ENOPH1 (Enolase-phosphatase E1) in Macaca mulatta

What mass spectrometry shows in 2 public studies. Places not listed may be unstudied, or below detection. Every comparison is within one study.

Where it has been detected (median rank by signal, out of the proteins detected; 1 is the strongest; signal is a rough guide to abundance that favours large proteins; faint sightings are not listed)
• supramarginal gyrus — #1300 of 6200 (1 study)
• entorhinal cortex — #640 of 1300 (1 study)
• frontal pole — #1400 of 6000 (1 study)
• hypothalamus — #1500 of 6100 (1 study)
• primary visual cortex — #670 of 1200 (1 study)
• hippocampus — #1500 of 5800 (1 study)
• superior temporal gyrus — #1500 of 6000 (1 study)
• dorsolateral prefrontal cortex — #750 of 1100 (1 study)
• thymus — #1900 of 6800 (1 study)
• pituitary gland — #2100 of 7200 (1 study)
• spleen — #2200 of 6400 (1 study)
• adrenal gland — #2400 of 7100 (1 study)
• ileocecum — #2200 of 5300 (1 study)
• carotid artery — #2600 of 4500 (1 study)
• lung — #3100 of 6200 (1 study)
• kidney — #3100 of 5900 (1 study)
• ovary — #3000 of 4400 (1 study)
• stomach — #3900 of 6600 (1 study)